Title: Oryza sativa P0690B02.26-1 Os01g0721900 protein

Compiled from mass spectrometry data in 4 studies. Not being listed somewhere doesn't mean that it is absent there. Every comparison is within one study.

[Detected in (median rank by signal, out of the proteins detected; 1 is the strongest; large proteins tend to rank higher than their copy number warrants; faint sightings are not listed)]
* seedling — rank 540 of 4200 (1 study)
* leaf — rank 1200 of 7500 (3 studies, 660 to 3900)
* seed — rank 1600 of 6000 (1 study)

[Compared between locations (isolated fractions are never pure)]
* Oryza sativa | seed vs leaf | 3.2x higher (n=3)